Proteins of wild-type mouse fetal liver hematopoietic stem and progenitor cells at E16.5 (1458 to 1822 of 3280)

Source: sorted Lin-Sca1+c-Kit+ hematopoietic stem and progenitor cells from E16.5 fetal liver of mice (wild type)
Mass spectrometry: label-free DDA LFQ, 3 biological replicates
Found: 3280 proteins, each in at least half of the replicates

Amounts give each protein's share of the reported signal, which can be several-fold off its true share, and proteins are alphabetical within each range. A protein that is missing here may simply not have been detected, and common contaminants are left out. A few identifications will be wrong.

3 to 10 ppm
Aaas
Abat
Abcd1
Abcf2
Acad9
Acss1
Adck5
Add3
Adk
Adnp2
Adprh
Ahctf1
Aip
Ak3
Akr7a2
Aldh3a2
Anapc5
Anapc7
Anxa11
Ap1m1
Apob
Arfgef1
Arl1
Armcx1
Asf1a
Asph
Atp11c
Atp6v1e1
Atr
Atxn2l
Bacc1
Bloc1s2
Bola2
Bop1
Bphl
Bpnt2
Brcc3
Brd2
Bsg
Bub3
Bzw2
Camk2g
Camp
Cars1
Casp6
Cbl
Ccdc88b
Ccnh
Cd34
Cd36
Cdc42bpb
Cdk2
Cdk4
Cebpz
Cenpe
Cep250
Chchd2
Ciapin1
Ckap5
Clns1a
Clu
Cnpy3
Commd8
Cops2
Cops4
Cpb2
Cpne3
Csde1
Csnk1a1
Ctbp2
Ctcf
Ctnnbl1
Ctrb1
Ctsh
Cttn
Cul1
Cul3
Cul4b
Cyfip2
Cyp20a1
Cyp51a1
Dab2
Dcun1d1
Ddx41
Ddx42
Dgkz
Dip2b
Dmac2l
Dmd
Dnajc3
Dnm2
Dnmt3a
Dnph1
Dock10
Ech1
Eef1e1
Ehd1
Ehmt1
Eif2ak2
Eif3i
Emilin1
Epn1
Erc1
Errfi1
Esyt2
Ext2
Ezr
F13b
F2
Fabp4
Faf2
Fis1
Flii
Fmnl3
Fn1
Fndc3a
Focad
Fuom
Gak
Galnt4
Gapvd1
Gatad2b
Gdi1
Gemin5
Gigyf1
Gmds
Gnas
Grb2
Grk2
Grwd1
Gvin1
Hacd3
Hcfc1
Hdac2
Hdhd2
Hdlbp
Heatr5a
Hells
Hibch
Hkdc1
Hnrnpll
Hnrnpul1
Hpcal1
Hsd17b13
Hspbp1
Ice1
Igf2bp2
Ilvbl
Imp4
Ints10
Isg15
Isg20l2
Isoc1
Itsn1
Kdm3b
Kif1b
Kif20b
Kif5b
Kifc1
Krt19
Larp1
Larp4b
Letm1
Lgals3bp
Lims1
Lmna
Lrpap1
Lsm6
Lsm8
Lyn
Macrod1
Map1s
Map2k6
Mars1
Mat2b
Mbd2
Mccc2
Med4
Mettl2
Mia3
Mical1
Micos13
Mmab
Mob1b
Mpp1
Mrgbp
Mrpl15
Mrpl44
Mrpl46
Mta2
Mtch2
Mtfr1l
Mydgf
Myh3
Myh8
Myo1c
Myo1g
Myo6
Naa15
Nanp
Nans
Naxd
Nbn
Ncapd3
Ncstn
Ndufb7
Ndufs7
Nedd4l
Nfu1
Ngdn
Nifk
Nin
Nmt1
Nol7
Npc2
Nrbp1
Nrdc
Nt5c2
Nub1
Nudt5
Nup58
Nup62
Nxf1
Oas1a
Opa1
P10404 MLV-related proviral Env polyprotein
Pacsin2
Pcm1
Pdcd4
Pdcd6
Pelp1
Pepd
Pex19
Pfdn6
Pfkp
Pip4k2a
Pklr
Plcg2
Plvap
Pmpca
Polr2e
Ppme1
Ppp1cb
Ppp1r14b
Ppp4r1
Ppwd1
Pqbp1
Prelp
Prodh
Psmb6
Psmb8
Psmb9
Psmd8
Psmg1
Pspc1
Pus1
Rab18
Rab3gap2
Rab8a
Rae1
Raf1
Rap2b
Rap2c
Raver1
Rhog
Rictor
Ripk2
Rnf20
Rnf40
Rpf2
Rpl39
S100a13
Saal1
Samm50
Sbno1
Scp2
Scrn2
Sec23a
Selenon
Septin1
Septin11
Sh3glb1
Shank3
Shmt1
Slc16a1
Slc23a1
Slc25a23
Slc27a2
Slc39a11
Smarcb1
Smarcd2
Snrpg
Snx12
Snx6
Son
Spag7
Spcs3
Srbd1
Srp19
Srrm1
Stab1
Stat1
Stk10
Stk4
Stt3a
Stx12
Sugt1
Supt6h
Svil
Tapbp
Tars2
Thumpd3
Timm8a1/Timm8a2
Tm9sf2
Tm9sf4
Tmed4
Tmed5
Tmem165
Tnfaip3
Tomm40
Tp53bp1
Tpd52
Trim23
Trim32
Trim34a
Trim65
Trmt1l
Tsfm
Ttll12
Ttn
Tut1
Txndc12
Tyms
Uba6
Ube2d3/Ube2d2
Ube2g1
Ube2o
Ubqln1
Ubqln2
Ubr1
Ubr7
Ubxn1
Ubxn6
Uchl5
Ufm1
Umps
Upf2
Usp39
Usp4
Utp6
Uxt
Vac14
Vapa
Vapb
Vasp
Vps4b
Vwa5a
Wdr18
Wdr37
Yme1l1
Yy1
Zc3h15
Znf326
Znf618
Zw10